**Whole-cell proteome of Methanococcus maripaludis JJ grown with selenite**

Methanococcus maripaludis is a hydrogenotrophic methanogenic archaeon that makes methane from H2 and CO2. It incorporates selenium as selenocysteine into several enzymes of methanogenesis, including hydrogenases, formylmethanofuran dehydrogenase and heterodisulfide reductase. When selenium is scarce, it makes cysteine-containing isoforms of these enzymes instead. These cells were grown on H2:CO2 in a defined medium supplied with 1 µM sodium selenite, which is enough for selenoprotein synthesis, and harvested during growth.

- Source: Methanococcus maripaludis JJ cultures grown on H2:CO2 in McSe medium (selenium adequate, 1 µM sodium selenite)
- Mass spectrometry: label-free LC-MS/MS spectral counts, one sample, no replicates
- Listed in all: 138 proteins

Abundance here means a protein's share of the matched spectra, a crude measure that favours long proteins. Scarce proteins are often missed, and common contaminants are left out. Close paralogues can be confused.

- HNP85_001274 (Methyl-coenzyme M reductase subunit alpha)	8.9%
- tuf (Elongation factor 1-alpha)	5.3%
- H0S71_04935 (DUF169 domain-containing protein)	4.6%
- ntpA (A-type ATP synthase subunit A)	3.3%
- groL (Thermosome subunit)	2.8%
- MMJJ_06560 (S-layer protein (TIGR01564 family))	2.1%
- HNP89_000521 (Hydroxymethylglutaryl-CoA synthase)	1.9%
- fusA (Elongation factor 2)	1.7%
- atpB (A-type ATP synthase subunit B)	1.7%
- HNP85_001273 (Methyl-coenzyme M reductase subunit gamma)	1.6%
- mtd (F420-dependent methylenetetrahydromethanopterin dehydrogenase)	1.6%
- H0S71_05785 (CDC48 family AAA ATPase)	1.4%
- HNP91_000519 (Acetyl-CoA C-acetyltransferase)	1.1%
- hdrA2 (CoB--CoM heterodisulfide reductase iron-sulfur subunit A)	1.1%
- tfb (Transcription initiation factor IIB)	1%
- HNP88_000055 (Archaeal glutamate synthase)	1%
- rpl2 (Large ribosomal subunit protein uL2)	1%
- fruA (Coenzyme F420 hydrogenase subunit alpha)	0.95%
- ftr (Formylmethanofuran--tetrahydromethanopterin formyltransferase)	0.95%
- purP (5-formaminoimidazole-4-carboxamide-1-(beta)-D-ribofuranosyl 5'-monophosphate synthetase)	0.95%
- rps10 (Small ribosomal subunit protein uS10)	0.95%
- rpoC_2 (DNA-directed RNA polymerase subunit Rpo1N)	0.95%
- fwdB1 (Molybdopterin oxidoreductase)	0.89%
- HNP87_000224 (Pyruvate ferredoxin oxidoreductase beta subunit)	0.89%
- fdhA1 (formate dehydrogenase (coenzyme F420))	0.89%
- rpl3 (Large ribosomal subunit protein uL3)	0.83%
- HNP92_000032 (Chemotaxis protein CheA)	0.77%
- rpoB_1 (DNA-directed RNA polymerase subunit beta)	0.77%
- HNP85_001409 (F420-non-reducing hydrogenase large subunit)	0.77%
- rps5 (Small ribosomal subunit protein uS5)	0.77%
- HNP93_000558 (Peroxiredoxin)	0.71%
- glmM (Phosphoglucosamine mutase)	0.71%
- proS (Proline--tRNA ligase)	0.71%
- rpsD (Small ribosomal subunit protein uS4)	0.71%
- cdhA (Acetyl-CoA decarbonylase/synthase complex subunit alpha)	0.71%
- HNP93_000774 (DUF2193 domain-containing protein)	0.71%
- HNP87_001691 (Methyl coenzyme M reductase system subunit A2)	0.71%
- HNP87_001075 (DNA topoisomerase I)	0.71%
- metG (Methionine--tRNA ligase)	0.65%
- HNP89_000435 (formate dehydrogenase (coenzyme F420))	0.65%
- HNP93_000029 (F420-non-reducing hydrogenase small subunit)	0.65%
- HNP97_001646 (Ribonucleoside-triphosphate reductase)	0.65%
- HNP91_001211 (Hydrogenase expression/formation protein)	0.65%
- HNP91_000224 (Pyruvate synthase subunit PorA)	0.65%
- ftsZ_1 (Cell division protein FtsZ)	0.65%
- rpsG (Small ribosomal subunit protein uS7)	0.59%
- guaB (Inosine-5'-monophosphate dehydrogenase)	0.59%
- pdxS (Pyridoxal 5'-phosphate synthase subunit PdxS)	0.53%
- rpl19e (Large ribosomal subunit protein eL19)	0.53%
- rpsB (Small ribosomal subunit protein uS2)	0.53%
- rpl4 (Large ribosomal subunit protein uL4)	0.53%
- HNP86_002158 (Acetate--CoA ligase)	0.53%
- fttA (Transcription termination factor FttA)	0.53%
- mcrB (Methyl-coenzyme M reductase subunit beta)	0.47%
- ftsZ_2 (Cell division protein FtsZ)	0.47%
- dapB (4-hydroxy-tetrahydrodipicolinate reductase)	0.47%
- HNP90_000125 (Carbonic anhydrase)	0.47%
- mat (S-adenosylmethionine synthase)	0.47%
- rnjB (Ribonuclease J)	0.47%
- rpoC_1 (DNA-directed RNA polymerase subunit Rpo1C)	0.47%
- HNP87_000368 (DNA-directed RNA polymerase)	0.47%
- fbp (Fructose-1,6-bisphosphate aldolase/phosphatase)	0.42%
- HNP85_001220 (Pyruvate synthase subunit PorC)	0.42%
- HNP87_001663 (Septum site-determining protein MinD)	0.42%
- glnS (Glutamate--tRNA ligase)	0.42%
- gatB_2 (Glutamyl-tRNA(Gln) amidotransferase subunit E)	0.42%
- HNP86_000052 (Flagellar protein FlaI)	0.42%
- H0S71_02455 (Energy-converting hydrogenase B subunit N)	0.42%
- guaA_1 (GMP synthase [glutamine-hydrolyzing] subunit B)	0.42%
- mqnE_1 (5-amino-6-(D-ribitylamino)uracil--L-tyrosine 4-hydroxyphenyl transferase)	0.42%
- prf1 (Peptide chain release factor subunit 1)	0.36%
- rpl10e (Large ribosomal subunit protein uL16)	0.36%
- hycE (Energy-converting hydrogenase A subunit O)	0.36%
- pgk2 (2-phosphoglycerate kinase)	0.36%
- HNP91_001259 (Pyruvate carboxylase subunit B)	0.36%
- HNP93_000563 (SUF system FeS cluster assembly SufBD core domain-containing protein)	0.36%
- thrS (Threonine--tRNA ligase)	0.36%
- rps3ae (Small ribosomal subunit protein eS1)	0.36%
- HNP85_000374 (Phenylacetate-CoA ligase)	0.36%
- aspS (Aspartate--tRNA(Asp/Asn) ligase)	0.36%
- artM (Arginine transport ATP-binding protein ArtM)	0.3%
- HNP90_000066 (O-phospho-L-seryl-tRNA:Cys-tRNA synthase)	0.3%
- ileS (Isoleucine--tRNA ligase)	0.3%
- HNP92_000361 (Putative methanogenesis marker protein 14)	0.3%
- trpE (Anthranilate synthase component 1)	0.3%
- MMJJ_04990 (Uncharacterized protein)	0.3%
- HNP89_001275 (Putative arsenical pump-driving ATPase)	0.3%
- HNP85_000802 (Phosphoenolpyruvate synthase)	0.3%
- ilvH (Acetolactate synthase small subunit)	0.3%
- rpsI (Small ribosomal subunit protein uS9)	0.3%
- psmA (Proteasome subunit alpha)	0.3%
- top6B (Type 2 DNA topoisomerase 6 subunit B)	0.3%
- H0S71_02735 (Helix-turn-helix domain-containing protein)	0.3%
- korA_2 (2-oxoglutarate synthase subunit KorA)	0.3%
- cdhC (Acetyl-CoA decarbonylase/synthase complex subunit beta)	0.3%
- A0A7J9NH43 (Uncharacterized protein (TIGR00288 family))	0.24%
- uvrA (UvrABC system protein A)	0.24%
- leuA_2 (2-isopropylmalate synthase)	0.24%
- HNP91_000759 (Adenylosuccinate lyase)	0.24%
- ribB (3,4-dihydroxy-2-butanone 4-phosphate synthase)	0.24%
- rpo7 (DNA-directed RNA polymerase subunit Rpo7)	0.24%
- HNP95_000615 (Endoglucanase)	0.24%
- rtcB (tRNA-splicing ligase RtcB)	0.24%
- ahcY (S-inosyl-L-homocysteine hydrolase)	0.24%
- fhcA (Formylmethanofuran dehydrogenase subunit A)	0.24%
- argH1 (Argininosuccinate lyase)	0.24%
- rpl39e (Large ribosomal subunit protein eL39)	0.24%
- HNP94_001443 (RNA helicase)	0.24%
- pyrB (Aspartate carbamoyltransferase)	0.24%
- hldE_2 (Bifunctional protein HldE)	0.24%
- hmd (5,10-methenyltetrahydromethanopterin hydrogenase)	0.24%
- carB (Carbamoyl phosphate synthase large chain)	0.24%
- HNP97_001500 (ATP-binding cassette subfamily E protein 1)	0.24%
- gatA (Glutamyl-tRNA(Gln) amidotransferase subunit A)	0.24%
- valS (Valine--tRNA ligase)	0.18%
- obg_2 (GTPase Obg)	0.18%
- HNP93_000380 (B12-binding domain/radical SAM domain protein)	0.18%
- dacZ (Diadenylate cyclase)	0.18%
- rpl21e (Large ribosomal subunit protein eL21)	0.18%
- aroB' (3-dehydroquinate synthase)	0.18%
- polC (DNA polymerase II large subunit)	0.18%
- MMJJ_16020 (Thiamine biosynthesis protein ThiF)	0.18%
- HNP86_002171 (Phenylacetate-CoA ligase)	0.18%
- HNP85_000560 (L-lysine 2,3-aminomutase)	0.18%
- HNP95_000632 (Phosphate-specific transport system accessory protein PhoU)	0.18%
- eno (Enolase)	0.18%
- hldD (ADP-L-glycero-D-manno-heptose-6-epimerase)	0.18%
- moeA_1 (Molybdopterin molybdenumtransferase)	0.18%
- lysS (Lysine--tRNA ligase)	0.18%
- HNP94_001544 (Aspartate aminotransferase-like enzyme)	0.18%
- HNP86_000437 (Alpha-amylase)	0.18%
- ftsH_3 (Proteasome-activating nucleotidase)	0.18%
- HNP93_000150 (tRNA carboxymethyluridine synthase)	0.18%
- H0S71_01750 (DNA helicase)	0.18%
- HNP95_001180 (tRNA-t(6)A37 methylthiotransferase)	0.18%
- HNP91_000588 (ATP-dependent Lhr-like helicase)	0.18%
- HNP85_001475 (Conjugal transfer protein)	0.18%
- HNP94_000869 (S-layer protein outer domain-containing protein)	0.18%

The most abundant protein is methyl-coenzyme M reductase subunit alpha (8.9%), followed by elongation factor 1-alpha and a DUF169 domain protein. Other methanogenesis enzymes include methyl-coenzyme M reductase gamma, F420-dependent methylenetetrahydromethanopterin dehydrogenase, formyltransferase, F420-reducing hydrogenase and a heterodisulfide reductase subunit. The A-type ATP synthase, the thermosome, the S-layer protein, translation elongation factors and ribosomal proteins are also prominent. Values are each protein's percentage share of the spectral counts, not absolute amounts, and come from a single replicate. Counts come from a search against the JJ genome sequence and common laboratory contaminants.